# Arginine restriction in mouse MBEC4 brain microvascular endothelial cells (rows 1–287 of 575)

MBEC4 cells are mouse brain capillary endothelial cells used to model the blood-brain barrier. Here cells in low-arginine medium are compared with cells in normal medium, both with DMSO vehicle. Shortage of an amino acid activates the kinase GCN2, which triggers the integrated stress response through eIF2alpha phosphorylation and the transcription factor ATF4.

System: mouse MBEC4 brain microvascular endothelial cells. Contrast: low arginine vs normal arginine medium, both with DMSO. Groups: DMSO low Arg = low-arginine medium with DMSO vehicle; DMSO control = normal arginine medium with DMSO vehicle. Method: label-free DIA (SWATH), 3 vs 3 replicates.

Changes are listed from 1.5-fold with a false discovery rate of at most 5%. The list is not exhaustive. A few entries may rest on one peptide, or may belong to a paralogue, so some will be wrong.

Of 5928 proteins tested, 268 were higher and 307 lower in “DMSO low Arg” than in “DMSO control”.

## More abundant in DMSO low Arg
Plin2: 5.1x, 3/3 agree, q=1e-07; Ccn2: 4.8x, 3/3 agree, q=8e-05; Maff: 3.6x, 3/3 agree, q=6e-06; Cebpb: 2.8x, 3/3 agree, q=3e-07; Tagln: 2.7x, 3/3 agree, q=9e-08; Vgll3: 2.7x, 3/3 agree, q=3e-05; Rhob: 2.6x, 3/3 agree, q=3e-07; Tspyl4: 2.6x, 3/3 agree, q=0.0003; Fosl1: 2.5x, 3/3 agree, q=0.0002; Ulbp1: 2.5x, 3/3 agree, q=5e-06; Sqstm1: 2.5x, 3/3 agree, q=1e-07; Foxc2: 2.5x, 3/3 agree, q=0.0001.
Mapk8ip3: 2.4x, 3/3 agree, q=1e-06; Slc7a6os: 2.4x, 3/3 agree, q=1e-06; Ube2s: 2.3x, 3/3 agree, q=2e-07; Fosl2: 2.3x, 3/3 agree, q=3e-06; Aamp: 2.3x, 3/3 agree, q=3e-07; Nfkbia: 2.2x, 3/3 agree, q=0.0002; H1-2: 2.2x, 3/3 agree, q=1e-06; Tfrc: 2.2x, 3/3 agree, q=2e-07; Znrd2: 2.2x, 3/3 agree, q=3e-06; Otud5: 2.2x, 3/3 agree, q=0.0003; Plpp3: 2.2x, 3/3 agree, q=3e-05; Yrdc: 2.2x, 3/3 agree, q=3e-07.
Ccne2: 2.1x, 2/2 agree, q=0.01; Fsaf1: 2.1x, 3/3 agree, q=1e-05; Eif1ad: 2.1x, 3/3 agree, q=3e-07; Rrm2: 2.1x, 3/3 agree, q=3e-07; Esf1: 2.1x, 3/3 agree, q=5e-07; Cbx6: 2.1x, 3/3 agree, q=0.003; Diaph3: 2.1x, 3/3 agree, q=1e-06; Yif1a: 2.1x, 2/2 agree, q=0.01; Ino80e: 2x, 3/3 agree, q=0.0005; Epha2: 2x, 3/3 agree, q=2e-07; Mafk: 2x, 3/3 agree, q=3e-05; Rbm38: 2x, 3/3 agree, q=3e-06.
Dcaf13: 2x, 3/3 agree, q=3e-07; Zyx: 2x, 3/3 agree, q=3e-07; Krr1: 2x, 3/3 agree, q=4e-07; Nopchap1: 2x, 3/3 agree, q=0.0003; Cdc20: 2x, 3/3 agree, q=1e-06; Noc4l: 2x, 3/3 agree, q=6e-07; Lyar: 2x, 3/3 agree, q=3e-07; Wdr46: 2x, 3/3 agree, q=3e-07; Ankrd10: 1.9x, 3/3 agree, q=0.0007; Tacc3: 1.9x, 3/3 agree, q=9e-07; Zfp36l1/Zfp36l2: 1.9x, 3/3 agree, q=9e-07; Ddx18: 1.9x, 3/3 agree, q=3e-07.
Utp4: 1.9x, 3/3 agree, q=3e-07; Trim35: 1.9x, 3/3 agree, q=0.003; Knop1: 1.9x, 3/3 agree, q=4e-06; Zfand3: 1.9x, 3/3 agree, q=0.0003; Adat2: 1.9x, 3/3 agree, q=2e-05; Asf1b: 1.9x, 3/3 agree, q=6e-07; Bcl7b: 1.9x, 3/3 agree, q=5e-06; Fhl2: 1.9x, 3/3 agree, q=1e-06; Ptp4a1: 1.9x, 3/3 agree, q=3e-07; Jun: 1.9x, 3/3 agree, q=4e-05; Hsbp1: 1.9x, 3/3 agree, q=6e-06; Nop14: 1.9x, 3/3 agree, q=5e-07.
Eif1b/Eif1: 1.9x, 3/3 agree, q=3e-07; Bcat1: 1.9x, 3/3 agree, q=3e-07; Ddx49: 1.9x, 3/3 agree, q=0.0004; Wdr43: 1.9x, 3/3 agree, q=3e-07; Lancl3: 1.9x, 3/3 agree, q=0.0003; Itga11: 1.9x, 3/3 agree, q=0.004; Paip2: 1.9x, 3/3 agree, q=8e-05; Npm3: 1.9x, 3/3 agree, q=3e-07; Tax1bp1: 1.9x, 3/3 agree, q=4e-06; Rbm19: 1.9x, 3/3 agree, q=8e-07; Akap1: 1.9x, 3/3 agree, q=1e-06; Tpm2: 1.9x, 3/3 agree, q=0.0007.
Heatr1: 1.8x, 3/3 agree, q=3e-07; Pip5k1c/Pip5k1a: 1.8x, 3/3 agree, q=5e-07; Mrto4: 1.8x, 3/3 agree, q=3e-07; Ccdc137: 1.8x, 3/3 agree, q=1e-05; Gpatch4: 1.8x, 3/3 agree, q=0.002; Ppm1g: 1.8x, 3/3 agree, q=3e-07; Ptgs2: 1.8x, 3/3 agree, q=2e-06; Wdr75: 1.8x, 3/3 agree, q=6e-07; Ddx21: 1.8x, 3/3 agree, q=3e-07; Srfbp1: 1.8x, 3/3 agree, q=3e-06; Rad9a: 1.8x, 3/3 agree, q=0.0001; Pol: 1.8x, 3/3 agree, q=0.003.
Rassf1: 1.8x, 3/3 agree, q=4e-05; Ak6: 1.8x, 3/3 agree, q=0.002; Nol11: 1.8x, 3/3 agree, q=3e-07; Mrfap1: 1.8x, 3/3 agree, q=9e-05; Slx9: 1.8x, 3/3 agree, q=5e-06; Dhx33: 1.8x, 3/3 agree, q=2e-06; Cdk2ap1: 1.8x, 3/3 agree, q=0.004; Ddx24: 1.8x, 3/3 agree, q=1e-06; Abt1: 1.8x, 3/3 agree, q=3e-05; Nip7: 1.8x, 3/3 agree, q=4e-06; Phf10: 1.8x, 3/3 agree, q=3e-05; Utp6: 1.8x, 3/3 agree, q=9e-07.
Rsl1d1: 1.8x, 3/3 agree, q=3e-07; Dynlt3: 1.8x, 3/3 agree, q=9e-05; Hmmr: 1.8x, 3/3 agree, q=8e-06; Ccn1: 1.8x, 3/3 agree, q=1e-05; Gpx4: 1.8x, 3/3 agree, q=1e-06; Nmd3: 1.8x, 3/3 agree, q=5e-07; Rrp12: 1.8x, 3/3 agree, q=3e-07; Ssna1: 1.8x, 3/3 agree, q=0.004; Rps19bp1: 1.8x, 3/3 agree, q=2e-06; Msh4: 1.8x, 3/3 agree, q=0.002; Timm8a1: 1.7x, 3/3 agree, q=4e-07; Polr1e: 1.7x, 3/3 agree, q=3e-05.
Thap12: 1.7x, 3/3 agree, q=0.001; Nuf2: 1.7x, 3/3 agree, q=7e-05; Ddx56: 1.7x, 3/3 agree, q=5e-07; Hgh1: 1.7x, 3/3 agree, q=2e-06; Ifrd2: 1.7x, 3/3 agree, q=1e-05; Rpl7l1: 1.7x, 3/3 agree, q=6e-07; Gmeb2: 1.7x, 3/3 agree, q=1e-06; Ddx52: 1.7x, 3/3 agree, q=5e-07; Zc3h15: 1.7x, 3/3 agree, q=5e-07; Axl: 1.7x, 3/3 agree, q=3e-06; Utp11: 1.7x, 3/3 agree, q=1e-05; Imp4: 1.7x, 3/3 agree, q=5e-07.
Kif22: 1.7x, 3/3 agree, q=1e-06; Mustn1: 1.7x, 3/3 agree, q=0.0001; Nfyc: 1.7x, 3/3 agree, q=9e-07; Polr1h: 1.7x, 3/3 agree, q=0.0005; Tma16: 1.7x, 3/3 agree, q=4e-06; Tnfaip3: 1.7x, 3/3 agree, q=0.0002; Tex30: 1.7x, 3/3 agree, q=2e-06; Rexo4: 1.7x, 3/3 agree, q=1e-06; Drg1: 1.7x, 3/3 agree, q=5e-07; Zc3h8: 1.7x, 3/3 agree, q=0.002; Tpt1: 1.7x, 3/3 agree, q=4e-06; Pwp2: 1.7x, 3/3 agree, q=5e-07.

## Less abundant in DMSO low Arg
Lgals9: 3.6x, 2/2 agree, q=0.0001; Antkmt: 3.3x, 2/2 agree, q=3e-05; Cdkn2a: 3x, 3/3 agree, q=8e-06; Armcx2: 3x, 3/3 agree, q=2e-06; Tm7sf3: 3x, 3/3 agree, q=6e-06; Tapbp: 2.9x, 3/3 agree, q=3e-06; Pld3: 2.9x, 3/3 agree, q=1e-07; H2-Q2: 2.8x, 3/3 agree, q=4e-07; Rrm1: 2.8x, 3/3 agree, q=3e-07; Cdkn1b: 2.7x, 3/3 agree, q=9e-06; Pdcd4: 2.7x, 3/3 agree, q=5e-07.
Tdg: 2.6x, 3/3 agree, q=3e-06; Magi1: 2.5x, 2/2 agree, q=0.02; Hoxb9: 2.5x, 3/3 agree, q=0.0001; Psmb10: 2.5x, 2/2 agree, q=0.003; R3hdm4: 2.5x, 3/3 agree, q=3e-05; Ifi35: 2.4x, 3/3 agree, q=2e-05; Fam3a: 2.4x, 3/3 agree, q=6e-06; Btd: 2.4x, 3/3 agree, q=5e-05; Lonp2: 2.4x, 3/3 agree, q=7e-06; H2-L: 2.4x, 3/3 agree, q=5e-07; Maged2: 2.4x, 3/3 agree, q=0.0001.
Armcx1: 2.3x, 2/2 agree, q=3e-05; Acsf2: 2.3x, 3/3 agree, q=7e-06; Relb: 2.3x, 3/3 agree, q=7e-05; Tmem176b: 2.3x, 3/3 agree, q=8e-07; H2-T23: 2.3x, 3/3 agree, q=7e-06; Ifitm3/Ifitm2: 2.2x, 3/3 agree, q=2e-05; Aarsd1: 2.2x, 3/3 agree, q=9e-07; Slc4a2: 2.2x, 3/3 agree, q=3e-07; Ptgfrn: 2.2x, 2/2 agree, q=0.0001; Gm2a: 2.2x, 3/3 agree, q=2e-07; AW551984: 2.2x, 3/3 agree, q=0.0003.
Tk1: 2.2x, 2/2 agree, q=0.0005; Zhx1: 2.2x, 2/2 agree, q=0.001; Nrbp2: 2.2x, 3/3 agree, q=0.0007; Arsa: 2.1x, 3/3 agree, q=7e-05; Isg15: 2.1x, 3/3 agree, q=3e-06; Siae: 2.1x, 3/3 agree, q=0.005; Nek8: 2.1x, 2/2 agree, q=0.01; Serhl: 2.1x, 3/3 agree, q=1e-05; B2m: 2.1x, 3/3 agree, q=1e-06; Dpp7: 2.1x, 3/3 agree, q=3e-06; Dcaf8: 2.1x, 3/3 agree, q=4e-06.
Enpp5: 2.1x, 3/3 agree, q=1e-06; Tns2: 2.1x, 3/3 agree, q=2e-06; Snx33: 2.1x, 2/2 agree, q=0.002; Naga: 2x, 3/3 agree, q=3e-07; Rigi: 2x, 3/3 agree, q=1e-05; Sts: 2x, 3/3 agree, q=3e-05; Grn: 2x, 3/3 agree, q=3e-07; Ltbp3: 2x, 3/3 agree, q=4e-06; Usp32: 2x, 2/2 agree, q=0.006; Hexb: 2x, 3/3 agree, q=3e-07; Vwa5a: 2x, 3/3 agree, q=2e-06.
Chchd2: 2x, 3/3 agree, q=3e-07; Sdf4: 2x, 3/3 agree, q=1e-06; Fut11: 2x, 3/3 agree, q=0.003; Adi1: 2x, 3/3 agree, q=4e-06; Flot1: 2x, 3/3 agree, q=4e-07; Pcolce: 1.9x, 2/2 agree, q=4e-05; Msmo1: 1.9x, 3/3 agree, q=3e-07; Col1a1: 1.9x, 3/3 agree, q=2e-05; Ibtk: 1.9x, 3/3 agree, q=0.0002; Nusap1: 1.9x, 2/2 agree, q=0.0004; Gstm6: 1.9x, 3/3 agree, q=0.001.
Amdhd2: 1.9x, 3/3 agree, q=3e-05; Tmbim6: 1.9x, 3/3 agree, q=0.0002; Gaa: 1.9x, 3/3 agree, q=5e-07; Lgmn: 1.9x, 3/3 agree, q=6e-07; Cdt1: 1.9x, 3/3 agree, q=4e-06; Fbln2: 1.9x, 3/3 agree, q=0.003; Nfia: 1.9x, 2/2 agree, q=0.006; Hoxa5: 1.9x, 2/2 agree, q=0.01; Fbxo22: 1.9x, 3/3 agree, q=3e-06; Cgn: 1.9x, 2/2 agree, q=0.006; Usp8: 1.9x, 3/3 agree, q=1e-05.
Fbxo2: 1.9x, 3/3 agree, q=1e-05; Wdr81: 1.9x, 3/3 agree, q=0.0003; Naglu: 1.9x, 3/3 agree, q=4e-06; Neu1: 1.9x, 3/3 agree, q=1e-06; Mmut: 1.9x, 3/3 agree, q=3e-06; Arhgef25: 1.9x, 3/3 agree, q=0.0002; Ttyh3: 1.9x, 3/3 agree, q=0.01; Mtfr1l: 1.9x, 3/3 agree, q=0.0004; Man2b2: 1.8x, 3/3 agree, q=7e-07; Macrod1: 1.8x, 3/3 agree, q=2e-05; Selenoo: 1.8x, 2/2 agree, q=0.02.
Cbr2: 1.8x, 3/3 agree, q=5e-07; Nucb1: 1.8x, 3/3 agree, q=3e-07; Apbb1: 1.8x, 3/3 agree, q=0.0009; Tpst1: 1.8x, 2/2 agree, q=0.009; Trpm7: 1.8x, 3/3 agree, q=0.003; Wdcp: 1.8x, 2/2 agree, q=0.003; Fas: 1.8x, 3/3 agree, q=0.002; Terf1: 1.8x, 2/2 agree, q=0.004; Hexa: 1.8x, 3/3 agree, q=3e-07; Plod2: 1.8x, 3/3 agree, q=3e-07; Sun2: 1.8x, 3/3 agree, q=3e-07.
Nfu1: 1.8x, 3/3 agree, q=1e-06; Nek1: 1.8x, 3/3 agree, q=0.0009; Gstm1: 1.8x, 3/3 agree, q=3e-07; Cep76: 1.8x, 2/2 agree, q=0.02; Nmi: 1.8x, 3/3 agree, q=4e-05; Ifitm2: 1.8x, 3/3 agree, q=6e-05; Fbxo6: 1.8x, 3/3 agree, q=2e-06; Dennd4a: 1.8x, 3/3 agree, q=0.0008; Fanca: 1.8x, 3/3 agree, q=0.001; Ogdhl: 1.8x, 3/3 agree, q=0.0002; Lcmt1: 1.8x, 3/3 agree, q=5e-05.
Itgb5: 1.8x, 3/3 agree, q=0.0001; Armcx3: 1.8x, 3/3 agree, q=9e-07; Srd5a3: 1.8x, 3/3 agree, q=0.0001; Slc44a1: 1.8x, 3/3 agree, q=0.0004; Pdp2: 1.8x, 3/3 agree, q=0.001; Nfkb2: 1.7x, 3/3 agree, q=4e-07; Grsf1: 1.7x, 3/3 agree, q=9e-05; Zfand6: 1.7x, 3/3 agree, q=0.0009; Ghitm: 1.7x, 3/3 agree, q=0.001; Gm55359: 1.7x, 3/3 agree, q=0.006; Col4a2: 1.7x, 3/3 agree, q=0.0003.
Fbxw8: 1.7x, 3/3 agree, q=1e-05; Hook2: 1.7x, 3/3 agree, q=0.002; Slc49a4: 1.7x, 3/3 agree, q=5e-05; Nudt7: 1.7x, 3/3 agree, q=0.02; Arfgap3: 1.7x, 3/3 agree, q=7e-06; Gstt1: 1.7x, 3/3 agree, q=4e-06; Rab13: 1.7x, 3/3 agree, q=0.0002; Arl6ip4: 1.7x, 3/3 agree, q=0.0002; Bckdhb: 1.7x, 3/3 agree, q=4e-06; Ddah2: 1.7x, 3/3 agree, q=5e-07; Os9: 1.7x, 3/3 agree, q=9e-05.
Itgb7/Itgb2: 1.7x, 3/3 agree, q=8e-06.

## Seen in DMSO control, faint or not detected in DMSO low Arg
Scd2: 3/3 replicates; Bst2: 3/3 replicates; Cd74: 3/3 replicates; Ap3m2: 3/3 replicates; Cenpp: 3/3 replicates; Eml2: 3/3 replicates; Ttc28: 3/3 replicates; Mpnd: 3/3 replicates; Kiaa0513: 3/3 replicates; Bmpr2: 3/3 replicates; Galnt4: 3/3 replicates; Sirt6: 3/3 replicates; Naaa: 3/3 replicates; Igtp: 3/3 replicates; P3h3: 3/3 replicates; Plekha2: 3/3 replicates; Pop7: 3/3 replicates; Col6a1: 3/3 replicates; Pisd: 3/3 replicates; C1ra: 3/3 replicates; Wrn: 3/3 replicates; Coro1a: 3/3 replicates.

Stress-responsive transcription factors rise with arginine restriction, including C/EBP-beta, MafF, Fos-related antigens 1 and 2 and Jun, together with perilipin-2, CCN2 and transgelin. Antigen-presentation and interferon-related proteins fall, among them the MHC class I chains H2-Q2, H2-L and H2-T23, tapasin, the immunoproteasome subunit Psmb10, Ifi35 and Ifitm3.